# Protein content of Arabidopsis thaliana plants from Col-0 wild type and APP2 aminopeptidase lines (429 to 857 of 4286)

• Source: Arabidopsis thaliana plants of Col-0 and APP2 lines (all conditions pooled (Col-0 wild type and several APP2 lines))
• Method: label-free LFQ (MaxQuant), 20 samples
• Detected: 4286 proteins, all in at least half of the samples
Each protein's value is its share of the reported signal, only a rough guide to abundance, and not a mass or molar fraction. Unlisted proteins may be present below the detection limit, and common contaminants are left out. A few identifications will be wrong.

Large ribosomal subunit protein eL43y (RPL37AC/RPL37AB): 0.033%; Bifunctional L-3-cyanoalanine synthase/cysteine synthase C1, mitochondrial (CYSC1): 0.033%; Glutamine synthetase cytosolic isozyme 1-2 (GLN1-2): 0.033%; Large ribosomal subunit protein bL32c (rpl32): 0.033%; Basic transcription factor 3 (BTF3): 0.033%; Peptidase A1 domain-containing protein (At3g54400): 0.033%; Uncharacterized protein At3g61260 (At3g61260): 0.033%; Large ribosomal subunit protein P2y (RPP2B): 0.033%; Large ribosomal subunit protein uL14x/uL14z/uL14y (RPL23A): 0.033%; Large ribosomal subunit protein eL32z (RPL32A): 0.033%; Leucine aminopeptidase 1 (LAP1): 0.033%; Beta-glucosidase 44 (BGLU44): 0.033%; AT1G77490.2_neo1: 0.033%; 3-ketoacyl-CoA thiolase 2, peroxisomal (PED1): 0.032%; Probable phosphoglucomutase, cytoplasmic 2 (At1g70730): 0.032%; D-glycerate 3-kinase, chloroplastic (GLYK): 0.032%; ATP-dependent Clp protease proteolytic subunit 6, chloroplastic (CLPP6): 0.032%; Large ribosomal subunit protein eL20y (RPL18AB): 0.032%; Small ribosomal subunit protein uS13c (RPS13): 0.032%; Small ribosomal subunit protein uS9x (RPS16C): 0.032%; Glutamate decarboxylase 2 (GAD2): 0.032%; Rhodanese-like domain-containing protein 14, chloroplastic (At4g27700): 0.032%; Protein POST-ILLUMINATION CHLOROPHYLL FLUORESCENCE INCREASE, chloroplastic (PIFI): 0.032%; Large ribosomal subunit protein uL4y (RPL4D): 0.032%; Oxalate--CoA ligase (AAE3): 0.032%; At1g04040/F21M11_2 (At1g04040): 0.032%; cytosolic heme (tetrapyrrole) binding protein 1, haem-binding protein 1 (AT1G17100.1_neo1): 0.032%; ATPase 1, plasma membrane-type (AHA1): 0.032%; Monocopper oxidase-like protein SKU5 (SKU5): 0.032%.
AT2G47400.1_neo1: 0.031%; Large ribosomal subunit protein bL28c (RPL28): 0.031%; Fructose-1,6-bisphosphatase, cytosolic (CYFBP): 0.031%; Glutamate--glyoxylate aminotransferase 2 (GGAT2): 0.031%; Phospholipid hydroperoxide glutathione peroxidase 1, chloroplastic (GPX1): 0.031%; Chaperonin CPN60, mitochondrial (CPN60): 0.031%; Phosphoenolpyruvate carboxylase 2 (PPC2): 0.031%; Enoyl-[acyl-carrier-protein] reductase [NADH], chloroplastic (MOD1): 0.031%; Copper transport protein ATX1 (ATX1): 0.03%; 2,3-bisphosphoglycerate-independent phosphoglycerate mutase 1 (PGM1): 0.03%; Proteasome subunit alpha type-1-A (PAF1): 0.03%; Protein disulfide isomerase-like 1-1 (PDIL1-1): 0.03%; Glutathione S-transferase U5 (GSTU5): 0.03%; Small ribosomal subunit protein uS19x (RPS15D): 0.03%; AT3G11630.1_neo1: 0.03%; Small ribosomal subunit protein eS24z (RPS24A): 0.03%; Alanine aminotransferase 1, mitochondrial (ALAAT1): 0.03%; Signal recognition particle subunit SRP54, chloroplastic (FFC): 0.03%; EP1-like glycoprotein 3 (At1g78850): 0.03%; AT5G54770.1_neo1: 0.03%; 14-3-3-like protein GF14 psi (GRF3): 0.029%; Large ribosomal subunit protein bL17c (RPL17): 0.029%; Small ribosomal subunit protein uS15c (rps15): 0.029%; AT3G59870.1_neo1: 0.029%; Adenylosuccinate lyase (At4g18440): 0.029%; Chaperonin 60 subunit beta 2, chloroplastic (CPN60B2): 0.029%; GDSL esterase/lipase At1g29660 (At1g29660): 0.029%; Auxin-induced in root cultures protein 12 (AIR12): 0.029%; Large ribosomal subunit protein eL22z (RPL22B): 0.029%.
Pyridoxal 5'-phosphate synthase subunit PDX1.1 (PDX11): 0.029%; DNA-directed RNA polymerase II subunit 2 (NRPB2): 0.029%; Small ribosomal subunit protein bS6c (RPS6): 0.028%; Large ribosomal subunit protein uL24c (RPL24): 0.028%; 3-isopropylmalate dehydratase large subunit, chloroplastic (IIL1): 0.028%; Phosphoglucomutase, chloroplastic (PGMP): 0.028%; Small ribosomal subunit protein RACK1z (RACK1A): 0.028%; 30S ribosomal protein (At5g24490): 0.028%; Glutamate--cysteine ligase, chloroplastic (GSH1): 0.028%; UDP-arabinopyranose mutase 2 (RGP2): 0.028%; Mitochondrial carnitine/acylcarnitine carrier-like protein (BOU): 0.028%; V-type proton ATPase subunit E1 (VHA-E1): 0.028%; Major latex protein, putative (At3g26450): 0.028%; homolog of Synechocystis YCF37 (AT2G23670.1_neo1): 0.028%; Small ribosomal subunit protein bS20c (RPS20): 0.028%; Peroxidase 12 (PER12): 0.028%; Aquaporin PIP2-7 (PIP2-7): 0.028%; Thylakoid lumenal 17.9 kDa protein, chloroplastic (At4g24930): 0.027%; Elongation factor P (EF-P) family protein (At3g08740): 0.027%; S-adenosylmethionine synthase 2 (SAM2): 0.027%; Succinate--CoA ligase [ADP-forming] subunit beta, mitochondrial (At2g20420): 0.027%; Pectin acetylesterase 7 (PAE7): 0.027%; Monodehydroascorbate reductase 2 (MDAR2): 0.027%; At2g27680/F15K20.22 (At2g27680): 0.027%; L-ascorbate peroxidase 3 (APX3): 0.027%; Light-harvesting complex-like protein 3 isotype 2, chloroplastic (LIL3.2): 0.027%; Probable plastid-lipid-associated protein 3, chloroplastic (PAP3): 0.027%; ATP-dependent Clp protease proteolytic subunit-related protein 2, chloroplastic (CLPR2): 0.027%; Biotin carboxylase, chloroplastic (CAC2): 0.027%.
Superoxide dismutase [Cu-Zn] 1 (CSD1): 0.027%; Membrane-associated protein VIPP1, chloroplastic (VIPP1): 0.027%; Beta carbonic anhydrase 4 (BCA4): 0.027%; Glycerophosphodiester phosphodiesterase GDPDL1 (GDPDL1): 0.026%; Glucose-1-phosphate adenylyltransferase large subunit 1, chloroplastic (ADG2): 0.026%; S1 RNA-binding ribosomal protein 1 (AT3G23700.1_neo1): 0.026%; Alpha-glucan phosphorylase 2, cytosolic (PHS2): 0.026%; Probable aquaporin PIP1-5 (PIP1-5): 0.026%; Glutathione S-transferase DHAR3, chloroplastic (DHAR3): 0.026%; Copper transport protein CCH (CCH): 0.026%; PsbP domain-containing protein 6, chloroplastic (PPD6): 0.026%; Thiol protease aleurain (ALEU): 0.026%; Thylakoid lumenal 15 kDa protein 1, chloroplastic (At2g44920): 0.026%; Chloroplastic ATP-dependent Clp protease proteolytic subunit 1 (clpP1): 0.026%; Large ribosomal subunit protein uL29z (RPL35A): 0.026%; Patellin-2 (PATL2): 0.026%; NADP-dependent glyceraldehyde-3-phosphate dehydrogenase (ALDH11A3): 0.026%; Dihydroxy-acid dehydratase, chloroplastic (DHAD): 0.026%; Heat shock 70 kDa protein 3 (HSP70-3): 0.026%; 26S proteasome regulatory subunit 7 homolog A (RPT1A): 0.026%; Xyloglucan endotransglucosylase/hydrolase protein 4 (XTH4): 0.026%; glucose-6-phosphate 1-epimerase (At5g66530): 0.026%; UTP--glucose-1-phosphate uridylyltransferase 1 (UGP1): 0.026%; GLUCOSE HYPERSENSITIVE 1, LOW PHOTOSYNTHETIC EFFICIENCY2 (AT3G27160.1_neo1): 0.025%; Monodehydroascorbate reductase, chloroplastic/mitochondrial (MDAR5): 0.025%; Probable mitochondrial-processing peptidase subunit beta, mitochondrial (MPPbeta): 0.025%; Small ribosomal subunit protein eS27z (RPS27A/RPS27B): 0.025%; Glutamine synthetase cytosolic isozyme 1-3 (GLN1-3): 0.025%, found in 17 of 20; embryo defective 1241, Chloroplast GrpE 1 (AT5G17710.3_neo1): 0.025%.
Leucine-rich repeat (LRR) family protein (At1g33590): 0.025%; AT5G13440.1_neo1: 0.025%; Dienelactone hydrolase domain-containing protein (At3g23600): 0.025%; Probable histone H2A.1 (At1g51060/RAT5/At4g27230): 0.025%, found in 19 of 20; Large ribosomal subunit protein uL2cz/uL2cy (rpl2-A): 0.025%; 3-isopropylmalate dehydrogenase 1, chloroplastic (IMDH1): 0.024%; AT1G76100.2_neo1: 0.024%; Large ribosomal subunit protein bL35c (RPL35): 0.024%; AT3G19170.1_neo1: 0.024%; FtsH5 Interacting Protein (AT5G02160): 0.024%, found in 18 of 20; Isovaleryl-CoA dehydrogenase, mitochondrial (IVD): 0.024%, found in 19 of 20; indole-3-glycerol-phosphate synthase (At5g48220): 0.024%; Small ribosomal subunit protein uS10y (RPS20B): 0.024%; Pyruvate dehydrogenase E1 component subunit beta-1, mitochondrial (PDH2): 0.024%; Cytochrome c1 2, heme protein, mitochondrial (CYC1-2): 0.024%; Small ribosomal subunit protein eS12z (RPS12A): 0.024%; Phospho-2-dehydro-3-deoxyheptonate aldolase 2, chloroplastic (DHS2): 0.024%; Light-regulated protein 1, chloroplastic (LIR1): 0.024%; Alanine--tRNA ligase, chloroplastic/mitochondrial (EMB86): 0.024%; Large ribosomal subunit protein uL13y (RPL13AB): 0.024%; V-type proton ATPase subunit C (VHA-C): 0.024%; ATP-dependent Clp protease proteolytic subunit-related protein 1, chloroplastic (CLPR1): 0.024%; Magnesium protoporphyrin IX methyltransferase, chloroplastic (CHLM): 0.024%; Probable cadmium/zinc-transporting ATPase HMA1, chloroplastic (HMA1): 0.024%, found in 18 of 20; Protoporphyrinogen oxidase 1, chloroplastic (PPOX1): 0.024%; Dihydrolipoyl dehydrogenase 1, mitochondrial (LPD1): 0.024%; AT1G11430.1_neo1: 0.023%; At4g13612 (At4g13615): 0.023%; Prohibitin-3, mitochondrial (PHB3): 0.023%.
Large ribosomal subunit protein uL29y (RPL35B): 0.023%; Dimethylallyl, adenosine tRNA methylthiotransferase (At1g62780): 0.023%; Aconitate hydratase 3, mitochondrial (ACO3): 0.023%; Germin-like protein subfamily 3 member 1 (GLP1): 0.023%; Heat shock protein 90-3 (HSP90-3): 0.023%; Uncharacterized protein At3g08030 (At3g08030): 0.023%; Puromycin-sensitive aminopeptidase (MPA1): 0.023%; AT5G03880.1_neo1: 0.023%; Leucine-rich repeat-containing N-terminal plant-type domain-containing protein (At3g20820): 0.023%; Thylakoid lumenal 19 kDa protein, chloroplastic (At3g63540): 0.023%; Remorin (DBP): 0.023%; (thale cress) hypothetical protein (At1g73940): 0.023%, found in 11 of 20; Small ribosomal subunit protein eS30z/eS30y/eS30x (RPS30A): 0.023%; Adenylate kinase 5, chloroplastic (At5g35170): 0.022%; ATP synthase subunit O, mitochondrial (At5g13450): 0.022%; Small ribosomal subunit protein uS3c (rps3): 0.022%; AT3g17020/K14A17_14 (At3g17020): 0.022%; V-type proton ATPase subunit D (VHA-D): 0.022%; Small ribosomal subunit protein bS16cy (RPS16-1): 0.022%; Phosphomethylpyrimidine synthase, chloroplastic (THIC): 0.022%; Alpha-glucan phosphorylase 1 (PHS1): 0.022%; Asparagine synthetase [glutamine-hydrolyzing] 2 (ASN2): 0.022%; Small ribosomal subunit protein bTHXc (RPS31): 0.022%; ATP sulfurylase 1, chloroplastic (APS1): 0.022%; Mitochondrial outer membrane protein porin 3 (VDAC3): 0.022%; Small ribosomal subunit protein eS10z (RPS10A): 0.022%; Pyruvate kinase (At3g52990): 0.022%; Peptidyl-prolyl cis-trans isomerase FKBP16-4, chloroplastic (FKBP16-4): 0.022%; ATP-dependent Clp protease proteolytic subunit-related protein 3, chloroplastic (CLPR3): 0.022%.
14-3-3-like protein GF14 nu (GRF7): 0.021%; NAD(P)H-quinone oxidoreductase subunit U, chloroplastic (ndhU): 0.021%; Nascent polypeptide-associated complex subunit beta (At1g73230): 0.021%; UTP--glucose-1-phosphate uridylyltransferase 2 (UGP2): 0.021%; PGR5-like protein 1A, chloroplastic (PGRL1A): 0.021%; Phospholipase D alpha 1 (PLDALPHA1): 0.021%; NADPH-dependent oxidoreductase 2-alkenal reductase (AER): 0.021%; Spermidine synthase 1 (SPDSYN1): 0.021%; Dihydrolipoyl dehydrogenase 2, chloroplastic (LPD2): 0.021%; AT3G52500.1_neo1: 0.021%; Lactoylglutathione lyase GLX1 (GLX1): 0.021%; NADP-dependent malic enzyme 2 (NADP-ME2): 0.021%; Probable phosphoglucomutase, cytoplasmic 1 (At1g23190): 0.021%; NAD(P)H-quinone oxidoreductase subunit H, chloroplastic (ndhH): 0.021%; Small ribosomal subunit protein uS8z/uS8w (RPS15AA): 0.021%; ATP-dependent Clp protease proteolytic subunit 4, chloroplastic (CLPP4): 0.02%; Protein TIC110, chloroplastic (TIC110): 0.02%; Probable cinnamyl alcohol dehydrogenase 9 (CAD9): 0.02%; Large ribosomal subunit protein P1z (RPP1B): 0.02%; AT1G03630.2_neo1: 0.02%; ATP-dependent zinc metalloprotease FTSH 8, chloroplastic (FTSH8): 0.02%; Leucine aminopeptidase 2, chloroplastic (LAP2): 0.02%; Protein HIGH CHLOROPHYLL FLUORESCENCE PHENOTYPE 244, chloroplastic (HCF244): 0.02%; Small ribosomal subunit protein eS7z (RPS7A): 0.02%; ATP synthase protein YMF19 (YMF19): 0.02%; Probable glutamyl endopeptidase, chloroplastic (GEP): 0.02%; Acetyl-coenzyme A carboxylase carboxyl transferase subunit alpha, chloroplastic (CAC3): 0.02%; Ras-related protein RABD2b (RABD2B): 0.02%; Trigger factor-like protein TIG, Chloroplastic (TIG): 0.02%.
Peptide methionine sulfoxide reductase A4, chloroplastic (MSR4): 0.02%; Endoplasmin homolog (HSP90-7): 0.02%; ADP-ribosylation factor-like protein 8b (ARL8B): 0.02%; Clathrin heavy chain 1 (CHC1): 0.02%; Uroporphyrinogen decarboxylase 1, chloroplastic (HEME1): 0.02%; Thiocyanate methyltransferase 1 (HOL1): 0.02%; Branched-chain-amino-acid aminotransferase 3, chloroplastic (BCAT3): 0.02%; Coatomer subunit gamma (At4g34450): 0.02%; 3-oxoacyl-[acyl-carrier-protein] synthase I, chloroplastic (KAS1): 0.02%; Stress-response A/B barrel domain-containing protein UP3 (UP3): 0.019%; Small ribosomal subunit protein eS26y (RPS26A): 0.019%; Large ribosomal subunit protein uL16z (RPL10A): 0.019%; Small COPII coat GTPase SAR1B (SAR1B): 0.019%; Proline--tRNA ligase, cytoplasmic (At3g62120): 0.019%; Tubulin beta-5 chain (TUBB5): 0.019%; Small ribosomal subunit protein eS27w (RPS27D): 0.019%; ATP-citrate synthase beta chain protein 1 (ACLB-1): 0.019%; Threonine synthase 1, chloroplastic (TS1): 0.019%; AT5G13650.2_neo1: 0.019%; Peptidase A1 domain-containing protein (At5g07030): 0.019%; Glycine dehydrogenase (decarboxylating) 2, mitochondrial (GLDP2): 0.019%; 14-3-3-like protein GF14 omega (GRF2): 0.019%; MD-2-related lipid-recognition protein 3 (ML3): 0.019%; Protein RETICULATA-RELATED 4, chloroplastic (RER4): 0.019%; SMALLER WITH VARIABLE BRANCHES (At1g56580): 0.019%; Vesicle-associated membrane protein 722 (VAMP722/VAMP726/VAMP725): 0.019%; Superoxide dismutase [Mn] 1, mitochondrial (MSD1): 0.019%; Dehydrin ERD10 (ERD10): 0.019%; 3-isopropylmalate dehydratase small subunit 1 (SSU1): 0.019%.
Glucan endo-1,3-beta-glucosidase, acidic isoform (BG2): 0.019%; Arginase 2, chloroplastic/mitochondrial (ARGAH2): 0.019%; Dehydrin ERD14 (ERD14): 0.019%; ATP-dependent Clp protease ATP-binding subunit CLPT1, chloroplastic (CLPT1): 0.019%; Small ribosomal subunit protein cS23z (At1g68590): 0.019%; Large ribosomal subunit protein eL28y (RPL28C): 0.018%; Acid beta-fructofuranosidase 4, vacuolar (BFRUCT4): 0.018%; Long chain acyl-CoA synthetase 4 (LACS4): 0.018%; 14-3-3-like protein G-BOX factor 14 kappa (GRF8): 0.018%; Hyperosmolality-gated Ca2+ permeable channel 3.1 (OSCA3.1): 0.018%; 3-oxoacyl-[acyl-carrier-protein] reductase, chloroplastic (At1g24360): 0.018%; 26S proteasome regulatory subunit 8 homolog A (RPT6A): 0.018%; Probable NADH dehydrogenase [ubiquinone] 1 alpha subcomplex subunit 12 (At3g03100): 0.018%; Putative chloroplast RNA binding protein (At2g35410): 0.018%; Probable plastid-lipid-associated protein 1, chloroplastic (PAP1): 0.018%; ATP-dependent Clp protease ATP-binding subunit CLPT2, chloroplastic (CLPT2): 0.018%; Small ribosomal subunit protein uS5y/uS5u/uS5v (RPS2B/RPS2A): 0.018%; Heat shock protein 90-5, chloroplastic (HSP90-5): 0.018%; atp4arabiC: 0.018%; Light-harvesting complex-like protein 3 isotype 1, chloroplastic (LIL3.1): 0.018%; Cytochrome c oxidase subunit 6b-1 (COX6B-1): 0.018%; Dihydrolipoyllysine-residue acetyltransferase component 2 of pyruvate dehydrogenase complex, mitochondrial (At3g13930): 0.018%; Protein LURP-one-related 15 (At5g01750): 0.018%; Cytochrome b-c1 complex subunit 7-1, mitochondrial (QCR7-1): 0.018%; RGG repeats nuclear RNA binding protein B (RGGB): 0.018%; AT5g14910/F2G14_30 (At5g14910): 0.018%; ATP synthase subunit delta', mitochondrial (At5g47030): 0.018%; Probable plastid-lipid-associated protein 4, chloroplastic (PAP4): 0.018%; Nascent polypeptide-associated complex subunit alpha-like protein 1 (At3g12390): 0.018%.
AT1G67090.1_neo1: 0.018%; At2g21530 (At2g21530): 0.018%; Probable ATP synthase 24 kDa subunit, mitochondrial (At2g21870): 0.018%; L-ascorbate peroxidase S, chloroplastic/mitochondrial (APXS): 0.018%; Aspartate aminotransferase, mitochondrial (ASP1): 0.018%; Proteasome subunit alpha type-4-A (PAC1): 0.017%; Multiprotein-bridging factor 1a (MBF1A): 0.017%; Fumarate hydratase 2 (FUM2): 0.017%; Chlorophyllase-1 (CLH1): 0.017%; ATP synthase subunit gamma, mitochondrial (ATPC): 0.017%; Protein ASPARTIC PROTEASE IN GUARD CELL 1 (ASPG1): 0.017%; Chorismate synthase, chloroplastic (EMB1144): 0.017%; 26S proteasome regulatory subunit S10B homolog B (RPT4B): 0.017%; Stress-response A/B barrel domain-containing protein HS1 (HS1): 0.017%; Acetylornithine aminotransferase, chloroplastic/mitochondrial (WIN1): 0.017%; Chlorophyll synthase, chloroplastic (CHLG): 0.017%; Carbamoyl phosphate synthase arginine-specific large chain, chloroplastic (CARB): 0.017%; Glycine-rich protein 3 (GRP3): 0.017%; ACCLIMATION OF PHOTOSYNTHESIS TO ENVIRONMENT (AT5G38660): 0.017%; Large ribosomal subunit protein eL27x (RPL27C): 0.017%; Dihydrolipoyllysine-residue acetyltransferase component 5 of pyruvate dehydrogenase complex, chloroplastic (EMB3003): 0.017%; Proteasome subunit beta type-1 (PBF1): 0.017%; Subtilisin-like protease SBT1.4 (SBT1.4): 0.017%; Magnesium-chelatase subunit ChlH, chloroplastic (CHLH): 0.017%; Large ribosomal subunit protein eL42z/eL42y (RPL36AA): 0.017%; Pathogenesis-related protein 5 (At1g75040): 0.017%; AT5G14030.4_neo1: 0.017%; Obg-like ATPase 1 (YchF1): 0.017%; Protein FLUORESCENT IN BLUE LIGHT, chloroplastic (FLU): 0.017%.
Uncharacterized protein At2g34460, chloroplastic (At2g34460): 0.017%; Ras-related protein RABC1 (RABC1): 0.017%; (thale cress) hypothetical protein (At5g19140): 0.017%; Spermidine synthase 2 (SPDSYN2): 0.016%; Light-harvesting complex-like protein OHP2, chloroplastic (OHP2): 0.016%; Aldo/keto reducatase family protein (At1g04420): 0.016%; Large ribosomal subunit protein eL22y (RPL22C): 0.016%; Organellar oligopeptidase A, chloroplastic/mitochondrial (OOP): 0.016%; Dihydrolipoyllysine-residue succinyltransferase component of 2-oxoglutarate dehydrogenase complex 1, mitochondrial (At5g55070): 0.016%; Formate dehydrogenase, chloroplastic/mitochondrial (FDH1): 0.016%; Calcium-dependent protein kinase 3 (CPK3): 0.016%; Small ribosomal subunit protein eS10y (RPS10B): 0.016%; Caffeoyl-CoA O-methyltransferase 1 (CCOAOMT1): 0.016%; Methylenetetrahydrofolate reductase (NADH) 2 (MTHFR2): 0.016%; Adenylate kinase 2, chloroplastic (At5g47840): 0.016%; 26S proteasome regulatory subunit 4 homolog A (RPT2A/RPT2B): 0.016%; Proteasome subunit alpha type-7-A (PAD1): 0.016%; Aspartate aminotransferase, cytoplasmic isozyme 1 (ASP2): 0.016%; Protein RALF-like 33 (RALFL33/RALF23): 0.016%; Protein disulfide-isomerase like 2-1 (PDIL2-1): 0.016%; Phosphatase IMPL1, chloroplastic (IMPL1): 0.016%; Probable plastid-lipid-associated protein 8, chloroplastic (PAP8): 0.016%; Rubisco accumulation factor 1.1, chloroplastic (RAF1.1): 0.016%; Probable zinc metalloprotease EGY2, chloroplastic (EGY2): 0.016%; Small ribosomal subunit protein uS14c (rps14): 0.016%, found in 19 of 20; 26S proteasome non-ATPase regulatory subunit 1 homolog A (RPN2A): 0.016%; Cytochrome c1 1, heme protein, mitochondrial (CYC1-1): 0.016%; Protein transport protein Sec61 subunit beta (At2g45070): 0.016%; Probable voltage-gated potassium channel subunit beta (KAB1): 0.016%.
Succinate dehydrogenase subunit 5, mitochondrial (SDH5): 0.016%; RESPONSIVE TO DESICCATION 2 (AT2G21620): 0.016%; Heat shock 70 kDa protein 14 (HSP70-14): 0.016%; Formate--tetrahydrofolate ligase (THFS): 0.016%; DUF3700 domain-containing protein (At5g43830): 0.016%; Coatomer subunit delta (At5g05010): 0.016%; Large ribosomal subunit protein uL30x (RPL7C): 0.015%; NADH dehydrogenase [ubiquinone] 1 alpha subcomplex subunit 9, mitochondrial (At2g20360): 0.015%; Thylakoid lumenal 15.0 kDa protein 2, chloroplastic (At5g52970): 0.015%; Phosphomannomutase (PMM): 0.015%; Aminoaldehyde dehydrogenase ALDH10A8, chloroplastic (ALDH10A8): 0.015%; Beta-D-glucopyranosyl abscisate beta-glucosidase (BGLU18): 0.015%; Large ribosomal subunit protein bL20c (rpl20): 0.015%; Probable plastid-lipid-associated protein 13, chloroplastic (PAP13): 0.015%; Hypersensitive-induced response protein 3 (HIR3): 0.015%; SKU5 similar 5 (AT1G76160): 0.015%; Small ribosomal subunit protein uS2c (rps2): 0.015%; Aldehyde dehydrogenase family 2 member B4, mitochondrial (ALDH2B4): 0.015%; Glutathione S-transferase F6 (GSTF6): 0.015%; Glycine-rich RNA-binding protein 2, mitochondrial (RBG2): 0.015%; UDP-glucose 6-dehydrogenase 2 (UGD2): 0.015%; Heat shock protein 90-6, mitochondrial (HSP90-6): 0.015%; Clathrin light chain 1 (At2g20760): 0.015%; SKU5-similar 6, SKU5 SIMILAR 6 (AT1G41830): 0.015%; ATP synthase subunit d, mitochondrial (At3g52300): 0.015%; Small ribosomal subunit protein eS12y (RPS12C): 0.015%; Large ribosomal subunit protein uL13z (RPL13AA): 0.015%; Ferredoxin-thioredoxin reductase catalytic chain, chloroplastic (FTRC): 0.015%; 1-deoxy-D-xylulose 5-phosphate reductoisomerase, chloroplastic (DXR): 0.015%.
ATP-dependent Clp protease proteolytic subunit-related protein 4, chloroplastic (CLPR4): 0.015%; Peroxiredoxin-2F, mitochondrial (PRXIIF): 0.015%; Inner membrane protein ALBINO3, chloroplastic (ALB3): 0.015%; Cold shock protein 2 (CSP2): 0.015%; Small ribosomal subunit protein uS3x (RPS3C): 0.015%; Pyruvate dehydrogenase E1 component subunit beta-3, chloroplastic (E1-BETA-2): 0.015%; 4-hydroxy-3-methylbut-2-en-1-yl diphosphate synthase (ferredoxin), chloroplastic (ISPG): 0.015%; NADH dehydrogenase [ubiquinone] flavoprotein 2, mitochondrial (At4g02580): 0.015%; Tropinone reductase homolog At2g29340 (At2g29340): 0.015%; Heat shock 70 kDa protein 9, mitochondrial (HSP70-9): 0.015%; Glycine--tRNA ligase, mitochondrial 1 (At1g29880): 0.015%; UDP-D-apiose/UDP-D-xylose synthase 2 (AXS2): 0.015%; Large ribosomal subunit protein eL34z (RPL34A): 0.015%; MIF/D-DT-like 2 (AT5G01650): 0.015%; UDP-glycosyltransferase 72B1 (UGT72B1): 0.014%; ATP-dependent Clp protease proteolytic subunit 3, chloroplastic (CLPP3): 0.014%; Large ribosomal subunit protein eL18y (RPL18B): 0.014%; Glyoxylate/succinic semialdehyde reductase 2, chloroplastic (GLYR2): 0.014%; Peroxisomal membrane protein 11D (PEX11D): 0.014%; Photosynthetic NDH subunit of lumenal location 3, chloroplastic (PNSL3): 0.014%; CONSERVED IN THE GREEN LINEAGE AND DIATOMS 11, biogenesis factors required for ATP synthase 3 (AT2G21385): 0.014%; Ribonuclease TUDOR 1 (TSN1): 0.014%; Granule-bound starch synthase 1, chloroplastic/amyloplastic (GBSS1): 0.014%; (S)-ureidoglycine aminohydrolase cupin domain-containing protein (At4g10300): 0.014%; Cytochrome b-c1 complex subunit 9, mitochondrial (QCR9): 0.014%; Protein CURVATURE THYLAKOID 1C, chloroplastic (CURT1C): 0.014%; 10 kDa chaperonin, mitochondrial (CPN10): 0.014%; Succinate--CoA ligase [ADP-forming] subunit alpha-1, mitochondrial (At5g08300): 0.014%; Glycerol-3-phosphate acyltransferase, chloroplastic (ATS1): 0.014%.
Aconitate hydratase 2, mitochondrial (ACO2): 0.014%; Jacalin-related lectin 35 (JAL35): 0.014%; Peptidyl-prolyl cis-trans isomerase FKBP16-3, chloroplastic (FKBP16-3): 0.014%; Beta-amylase 3, chloroplastic (BAM3): 0.014%; Peptidyl-prolyl cis-trans isomerase FKBP19, chloroplastic (FKBP19): 0.014%; Polyadenylate-binding protein 4 (PAB4): 0.014%; Inorganic phosphate transporter 2-1, chloroplastic (PHT2-1): 0.014%; Histone H1.2 (At2g30620): 0.014%; Thiosulfate/3-mercaptopyruvate sulfurtransferase 1, mitochondrial (STR1): 0.014%; Probable pterin-4-alpha-carbinolamine dehydratase, chloroplastic (ATP1): 0.014%; Protein COLD-REGULATED 15A, chloroplastic (COR15A): 0.014%; Ras-related protein RABA2c (RABA2C): 0.014%; Cell division control protein 48 homolog A (CDC48A/CDC48D): 0.014%; Cytochrome b5 isoform E (CYTB5-E): 0.014%; Dihydrolipoyllysine-residue succinyltransferase component of 2-oxoglutarate dehydrogenase complex 2, mitochondrial (At4g26910): 0.014%; Argininosuccinate synthase, chloroplastic (At4g24830): 0.014%; Fructose-bisphosphate aldolase 3, chloroplastic (FBA3): 0.014%; Plastidial pyruvate kinase 1, chloroplastic (PKP1): 0.014%; Germin-like protein subfamily 2 member 1 (GLP4): 0.014%; AT5G08060.1: 0.014%; Serine/threonine-protein phosphatase PP2A-4 catalytic subunit (PP2A4/PP2A3): 0.014%; 4-hydroxy-3-methylbut-2-enyl diphosphate reductase, chloroplastic (ISPH): 0.014%; Sodium/pyruvate cotransporter BASS2, chloroplastic (BASS2): 0.014%; LL-diaminopimelate aminotransferase, chloroplastic (DAP): 0.014%; Calcium-dependent lipid-binding protein (CLB): 0.014%; Probable phospholipid hydroperoxide glutathione peroxidase 6, mitochondrial (GPX6): 0.014%; Pyruvate dehydrogenase E1 component subunit alpha-3, chloroplastic (PDH-E1 ALPHA): 0.014%; Prohibitin-2, mitochondrial (PHB2): 0.014%; Alpha-xylosidase 1 (XYL1): 0.013%.
14-3-3-like protein GF14 upsilon (GRF5): 0.013%; Carboxyltransferase Interactor1 (AT1G42960): 0.013%; ARABIDOPSIS THALIANA TRIACYLGLYCEROL LIPASE-LIKE 1, triacylglycerol lipase-like 1 (AT1G45201.3): 0.013%; Peptidyl-prolyl cis-trans isomerase Pin1 (PIN1): 0.013%; Large ribosomal subunit protein eL38z/eL38y (RPL38A): 0.013%; Cyclase-associated protein 1 (CAP1): 0.013%; Probable pectin methylesterase CGR2 (CGR2): 0.013%; Polyadenylate-binding protein 8 (PAB8): 0.013%; Serine/threonine-protein phosphatase 2A 65 kDa regulatory subunit A alpha isoform (PP2AA1): 0.013%; Light-harvesting complex-like protein OHP1, chloroplastic (OHP1): 0.013%; Enoyl reductase (ER) domain-containing protein (At4g21580): 0.013%; AT5G37360.1_neo1: 0.013%; Aspartate aminotransferase 3, chloroplastic (ASP3): 0.013%; Peroxisomal fatty acid beta-oxidation multifunctional protein AIM1 (AIM1): 0.013%; Small ribosomal subunit protein uS3z (RPS3A): 0.013%; Calreticulin-1 (CRT1): 0.013%; Proteasome subunit beta type-3-A (PBC1/PBC2): 0.013%; Phenylalanine--tRNA ligase, chloroplastic/mitochondrial (At3g58140): 0.013%; Sec-independent protein translocase protein TATA, chloroplastic (TATA): 0.013%, found in 19 of 20; AT2G04039.1_neo1: 0.013%; NAD(P)-binding Rossmann-fold superfamily protein (At4g18810): 0.013%; Phosphoethanolamine N-methyltransferase 2 (NMT2): 0.013%; Ankyrin repeat domain-containing protein 2B (AKR2B): 0.013%.